**Lipocalin/cytosolic fatty-acid binding domain-containing protein (LOC100306133), Glycine max**

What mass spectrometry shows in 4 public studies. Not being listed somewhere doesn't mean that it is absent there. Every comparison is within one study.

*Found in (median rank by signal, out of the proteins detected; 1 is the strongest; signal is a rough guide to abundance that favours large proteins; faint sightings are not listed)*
* alternative protein food; #630 of 4300 (1 study)
* seed; #710 of 3500 (1 study)
* tempeh (microbial community with Glycine max); #490 of 1100 (1 study)
* miso (microbial community with Glycine max); #790 of 1200 (1 study)
* radicle; #2100 of 3100 (1 study)